**VPS37B, Vacuolar protein sorting-associated protein 37B in Homo sapiens (entries 1 to 215 of 430)**

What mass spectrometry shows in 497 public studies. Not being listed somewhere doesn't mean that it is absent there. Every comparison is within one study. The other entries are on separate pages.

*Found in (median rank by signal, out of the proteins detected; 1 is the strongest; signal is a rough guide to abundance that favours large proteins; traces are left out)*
cardiac organoids [no. 230 of 6600 (1 study)]
urothelial cells [no. 1600 of 7500 (1 study)]
urothelial cells (Homo sapiens with BK polyomavirus) [no. 1700 of 7500 (1 study)]
KMS-34 cells [no. 1400 of 4700 (1 study)]
Kasumi-1 cells [no. 1100 of 3000 (1 study)]
AsPC-1 cells [no. 1700 of 6700 (1 study)]
sputum [no. 1100 of 2600 (1 study)]
ABC-1 cells [no. 1300 of 3300 (1 study)]
MCF7-TR cells [no. 1200 of 3100 (1 study)]
organotypic epidermis [no. 1800 of 6700 (1 study)]
pancreatic cancer cell lines [no. 1300 of 3500 (1 study)]
HPAC cells [no. 1800 of 6100 (1 study)]
intestinal epithelial cell monolayers [no. 1700 of 5500 (1 study)]
EGI-1 cells [no. 1700 of 5800 (1 study)]
HCA2 fibroblasts [no. 1000 of 2000 (1 study)]
hematopoietic stem cells [no. 1400 of 3500 (1 study)]
neuroblastoma cells [no. 920 of 1600 (1 study)]
pancreatic stellate cells [no. 1500 of 4200 (1 study)]
SupT1 cells [no. 1100 of 2300 (1 study)]
SK-OV-3 cells [no. 1300 of 2900 (3 studies, 1100 to 2600)]
MelJuSo cells [no. 2000 of 6700 (1 study)]
luminal progenitor cells [no. 1900 of 5800 (1 study)]
myotubes [no. 1800 of 4800 (1 study)]
MM.1S cells [no. 1900 of 5400 (7 studies, 1400 to 3400)]
tear fluid [no. 1400 of 3000 (3 studies, 1400 to 2100)]
Panc 10.05 cells [no. 2000 of 5500 (1 study)]
colon cancer cells [no. 2100 of 6100 (1 study)]
glioma stem cells [no. 2300 of 7000 (3 studies, 1700 to 4300)]
NCI-H929 cells [no. 2500 of 8500 (1 study)]
blood platelets [no. 1700 of 3700 (2 studies, 1300 to 2000)]
Jurkat cells [no. 2200 of 6500 (13 studies, middle half 1700 to 3800)]
H441 cells [no. 2400 of 7700 (2 studies, 1400 to 3500)]
bone marrow plasma cells [no. 1700 of 3900 (1 study)]
colorectal adenoma [no. 2000 of 5200 (2 studies, 570 to 3400)]
MD55A3 cells [no. 2500 of 7700 (1 study)]
LN-18 cells [no. 1400 of 2300 (1 study)]
iPSC-derived macrophages [no. 2600 of 7200 (2 studies, 1100 to 4000)]
cerebral organoids [no. 2400 of 6100 (5 studies, 1400 to 3700)]
GP2d cells [no. 2500 of 6700 (1 study)]
low-density neutrophils [no. 1700 of 3100 (1 study)]
SNU-C5 cells (Homo sapiens with Escherichia coli) [no. 2900 of 9100 (1 study)]
PANC-1 and stellate cell co-culture [no. 1400 of 2200 (1 study)]
neutrophils [no. 1600 of 2900 (5 studies, 1200 to 1900)]
hTERT RPE-1 cells [no. 2800 of 7800 (2 studies, 2400 to 3100)]
blood neutrophils [no. 1900 of 3800 (7 studies, 1700 to 2600)]
H1299 cells [no. 2700 of 7500 (2 studies, 2600 to 2800)]
epidermis of skin equivalent [no. 1900 of 3700 (1 study)]
SNU-C5 cells [no. 2800 of 8000 (1 study)]
neural progenitor cells [no. 2700 of 7300 (3 studies, 1300 to 3900)]
MDA-MB-231 cells [no. 2400 of 5800 (18 studies, middle half 2100 to 3100)]
AMO-1 cells [no. 2300 of 5300 (1 study)]
colorectal cancer organoid cells [no. 2200 of 4700 (2 studies, 2000 to 2400)]
LM2 cells [no. 2800 of 7400 (1 study)]
Panc-1 cells [no. 2600 of 6200 (6 studies, 1400 to 3600)]
articular chondrocytes [no. 2800 of 7200 (1 study)]
bronchoalveolar lavage fluid [no. 2200 of 4600 (1 study)]
Flp-In 293 cells [no. 2900 of 7700 (1 study)]
OE33 cells [no. 2200 of 4600 (2 studies, 1300 to 3200)]
pancreatic cancer cells [no. 2600 of 6300 (1 study)]
MEG-01 cells [no. 2800 of 7300 (2 studies, 2300 to 3300)]
NALM-6 cells [no. 3000 of 8100 (1 study)]
RERF-LC-KJ cells [no. 1900 of 3300 (1 study)]
esophageal epithelium [no. 1700 of 2500 (1 study)]
coronary artery endothelial cells [no. 2300 of 4700 (3 studies, 2000 to 2500)]
TIG-3 cells [no. 2700 of 6700 (1 study)]
peripheral blood leukemia cells [no. 2500 of 5800 (1 study)]
SaOS-2 cells [no. 2800 of 7000 (1 study)]
OCI-AML3 cells [no. 1800 of 2900 (1 study)]
iPSC-derived astrocytes [no. 2700 of 6100 (2 studies, 1900 to 3500)]
low-grade serous ovarian carcinoma cell lines [no. 2600 of 5500 (1 study)]
granulosa cells [no. 2500 of 5200 (2 studies, 2100 to 2900)]
KM12 cells [no. 2900 of 6700 (1 study)]
imBMEP-A cells [no. 2100 of 3500 (1 study)]
GAMG cells [no. 2900 of 7000 (2 studies, 2500 to 3400)]
medulloblastoma [no. 3100 of 7700 (2 studies, 2100 to 4100)]
cartilage chondrocytes [no. 2000 of 3100 (1 study)]
dermal fibroblasts [no. 2700 of 5900 (3 studies, 2600 to 3300)]
intestinal organoid monolayers (Homo sapiens with microbial community) [no. 2800 of 6300 (1 study)]
2-cell embryo [no. 2800 of 6100 (1 study)]
stratum corneum [no. 2100 of 3500 (1 study)]
dental pulp stem cells [no. 2400 of 4400 (1 study)]
SK-MEL-239 cells [no. 2500 of 4700 (1 study)]
HEK293T cells [no. 2900 of 6300 (11 studies, middle half 2600 to 4300)]
PC-3 cells [no. 3200 of 7500 (5 studies, 1500 to 4800)]
jejunal enteroids [no. 3000 of 6700 (1 study)]
OPM-2 cells [no. 3300 of 8100 (1 study)]
retinal pigment epithelium [no. 3200 of 7100 (1 study)]
MFM223 and MDA-MB-231 cells [no. 3100 of 6900 (1 study)]
monocytes [no. 2100 of 3200 (1 study)]
RPMI-8226 cells [no. 3000 of 6200 (2 studies, 2100 to 3800)]
skin organoid epidermis [no. 3200 of 7100 (1 study)]
Calu-3 cells (Homo sapiens with Severe acute respiratory syndrome coronavirus 2) [no. 3200 of 7400 (4 studies, 1800 to 5100)]
OECM-1 cells [no. 3100 of 6700 (1 study)]
renal proximal tubular epithelial cells [no. 3300 of 7500 (1 study)]
Ewing sarcoma xenograft tumors (Homo sapiens with Mus musculus) [no. 2900 of 5600 (1 study)]
HMC3 cells [no. 3500 of 8100 (2 studies, 2900 to 4000)]
jejunal enterocytes [no. 3000 of 6200 (1 study)]
cortical organoids [no. 2900 of 5400 (2 studies, 2800 to 3000)]
Caco-2 cells (Homo sapiens with Severe acute respiratory syndrome coronavirus 2) [no. 2700 of 4900 (1 study)]
keratinocytes [no. 2400 of 3700 (2 studies, 2100 to 2600)]
renal proximal tubular epithelial cells (Homo sapiens with BK polyomavirus) [no. 3400 of 7500 (1 study)]
MIA PaCa-2 cells [no. 3000 of 6100 (2 studies, 2500 to 3500)]
LS1034 cells [no. 3500 of 7900 (1 study)]
MDA-MB-468 cells [no. 3700 of 8800 (2 studies, 3200 to 4200)]
bone marrow mesenchymal progenitor cells [no. 2300 of 3500 (1 study)]
BT-474 cells [no. 3500 of 8000 (2 studies, 3100 to 4000)]
HT-1080 cells [no. 3200 of 6600 (4 studies, 2500 to 4300)]
enteroids [no. 3200 of 6300 (1 study)]
A431/CCKBR cells [no. 2400 of 3500 (1 study)]
AC16 cells [no. 3200 of 6500 (2 studies, 2700 to 3700)]
THP-1 cells [no. 3100 of 5900 (3 studies, 2900 to 3700)]
HCT116 cells [no. 3200 of 6300 (21 studies, middle half 2700 to 3800)]
colon mucosa [no. 2500 of 3700 (2 studies, 2200 to 2700)]
BT40 cells [no. 2800 of 4600 (1 study)]
HT-29 cells [no. 3700 of 8300 (4 studies, 3500 to 3800)]
HAP1 cells [no. 3600 of 7600 (3 studies, 2700 to 5300)]
PSN1 cells [no. 3900 of 8900 (1 study)]
femoral artery [no. 2500 of 3600 (1 study)]
colorectal tumor [no. 4100 of 10000 (1 study)]
K562 cells [no. 3400 of 6900 (11 studies, middle half 2900 to 3700)]
induced neurons [no. 3700 of 8100 (2 studies, 2500 to 4900)]
SK-N-BE(2) cells [no. 3400 of 6800 (2 studies, 2800 to 4000)]
A375R cells [no. 3100 of 5600 (1 study)]
THP-1 macrophages [no. 3000 of 5200 (4 studies, 2900 to 4700)]
jejunal mucosa [no. 3300 of 6400 (1 study)]
skin fibroblasts [no. 3100 of 5700 (3 studies, 1200 to 3200)]
pancreatic neuroendocrine neoplasm [no. 3500 of 7000 (1 study)]
T-REx-293 cells [no. 3900 of 8900 (1 study)]
lung microvascular endothelial cells [no. 2800 of 4600 (1 study)]
COR-L24 cells [no. 3900 of 8500 (1 study)]
pancreatic duct-like organoids [no. 3000 of 5000 (2 studies, 2500 to 3500)]
iPSC-derived neural cells [no. 3800 of 8300 (1 study)]
1321N1 cells [no. 4400 of 11000 (1 study)]
cholangiocytes [no. 3700 of 7500 (1 study)]
A375 cells [no. 3300 of 6200 (10 studies, middle half 3000 to 3900)]
HPAF-II cells [no. 3000 of 4900 (1 study)]
NB1 cells [no. 3900 of 8300 (2 studies, 2900 to 4900)]
skin-derived mast cells [no. 2700 of 4100 (1 study)]
T-ALL cells [no. 3700 of 7500 (1 study)]
pancreatic tumor [no. 3900 of 8200 (2 studies, 3000 to 4800)]
bone marrow mesenchymal stromal cells [no. 3300 of 5800 (1 study)]
mobilized peripheral blood CD34+ cells [no. 3900 of 8300 (1 study)]
KYSE-270 cells [no. 3900 of 8300 (1 study)]
HFFF-TERT fibroblasts (Homo sapiens with human cytomegalovirus) [no. 3300 of 5800 (1 study)]
colon [no. 2900 of 4600 (4 studies, 2600 to 3900)]
tonsil [no. 3100 of 5000 (1 study)]
hippocampus [no. 2800 of 4100 (1 study)]
U2OS cells [no. 3400 of 5900 (12 studies, middle half 3100 to 3900)]
esophagus [no. 3000 of 4700 (2 studies, 2000 to 4000)]
Huh7 cells [no. 4500 of 10000 (2 studies, 4300 to 4600)]
K029A cells [no. 3500 of 6300 (1 study)]
SKOV3-IP1 cells [no. 3500 of 6300 (1 study)]
T cells [no. 2800 of 4200 (2 studies, 2000 to 3600)]
KBM-7 cells [no. 3800 of 7500 (1 study)]
endothelial cells [no. 2900 of 4300 (1 study)]
mesenchymal stem cells [no. 3700 of 6900 (2 studies, 3200 to 4200)]
iPSC-derived neuronal cells [no. 3900 of 7600 (1 study)]
lentoid bodies [no. 4200 of 8700 (1 study)]
lung adenocarcinoma cells [no. 3800 of 7100 (2 studies, 2500 to 5100)]
neural stem cells [no. 4100 of 8400 (2 studies, 4000 to 4300)]
fibroblasts (Homo sapiens with human cytomegalovirus) [no. 3700 of 6600 (1 study)]
NCI-H660 cells [no. 4400 of 9500 (1 study)]
LP-1 cells [no. 4100 of 8100 (1 study)]
EBC-1 cells [no. 3800 of 7100 (1 study)]
endothelial colony forming cells [no. 4100 of 8300 (1 study)]
SW480 cells [no. 4200 of 8500 (1 study)]
T24 cells [no. 4000 of 7700 (2 studies, 3500 to 4500)]
LGG275 astrocytoma cells [no. 3300 of 5300 (1 study)]
HEK293 Flp-In cells [no. 4200 of 8400 (1 study)]
medulloblastoma tumor [no. 4200 of 8300 (1 study)]
cultured breast cell line [no. 3800 of 6900 (1 study)]
NCI-H1568 cells [no. 3900 of 7200 (1 study)]
WM239A cells [no. 3900 of 7200 (1 study)]
A549 cells [no. 4000 of 7600 (4 studies, 3800 to 4600)]
HEK293 cells [no. 4100 of 7900 (14 studies, middle half 3500 to 5000)]
high-grade glioma [no. 3100 of 4600 (1 study)]
gingival fibroblasts (Homo sapiens with Human alphaherpesvirus 1) [no. 3300 of 5200 (1 study)]
CD34+ hematopoietic stem/progenitor cells [no. 3800 of 7000 (1 study)]
heart left ventricle [no. 3800 of 6800 (2 studies, 3200 to 4400)]
A549 cells (Homo sapiens with Influenza B virus) [no. 3400 of 5300 (1 study)]
leukemic stem/progenitor cells [no. 4100 of 7800 (1 study)]
dermal microvascular endothelial cells [no. 3700 of 6500 (1 study)]
MV4-11 cells [no. 3500 of 5500 (4 studies, 1500 to 4600)]
peripheral blood mononuclear cells [no. 3600 of 5900 (3 studies, 2300 to 3800)]
HFFF-TERT fibroblasts (Homo sapiens with Vaccinia virus) [no. 3900 of 6900 (2 studies, 3800 to 4000)]
HFFF-TERT fibroblasts [no. 3900 of 6900 (2 studies)]
cardiac endothelial cells [no. 4300 of 8400 (1 study)]
synovial fibroblasts [no. 3600 of 6000 (1 study)]
RKO cells [no. 4000 of 7000 (5 studies, 2600 to 4200)]
kidney tubular epithelial cells [no. 4600 of 9200 (1 study)]
SUM159PT cells [no. 3700 of 6000 (4 studies, 2500 to 4300)]
DKFZ-BT40 cells [no. 3600 of 5600 (1 study)]
VCaP cells [no. 4000 of 7100 (1 study)]
foreskin fibroblasts [no. 3300 of 4800 (1 study)]
D283 Med cells [no. 4700 of 9600 (1 study)]
patient-derived tumoroids [no. 3900 of 6600 (1 study)]
LS180 cells [no. 5000 of 11000 (1 study)]
JJN-3 cells [no. 4400 of 8400 (1 study)]
right atrium [no. 3400 of 5200 (1 study)]
kidney endothelial cells [no. 4400 of 8500 (1 study)]
prefrontal cortex [no. 4400 of 8500 (1 study)]
iPSC-derived astrocytes (Homo sapiens with JC polyomavirus) [no. 4200 of 7600 (1 study)]
CD4+CCR6+ T cells [no. 3400 of 5000 (1 study)]
DU145 cells [no. 3700 of 6000 (1 study)]
lung [no. 4800 of 9800 (2 studies, 4500 to 5100)]
gastric cancer cell lines [no. 4200 of 7500 (1 study)]
SNU-423 cells [no. 4000 of 6600 (1 study)]
SET-2 cells [no. 3700 of 5900 (1 study)]
iPSC-derived midbrain dopaminergic neurons [no. 4000 of 6800 (2 studies, 3800 to 4200)]
tumor pericytes [no. 3600 of 5600 (1 study)]
brain [no. 3900 of 6300 (1 study)]
AML cells [no. 3800 of 6000 (3 studies, 3400 to 4100)]
blood outgrowth endothelial cells [no. 4500 of 8300 (1 study)]
MCF-7 cells [no. 4100 of 7000 (4 studies, 2900 to 5300)]
aortic smooth muscle cells [no. 3600 of 5300 (1 study)]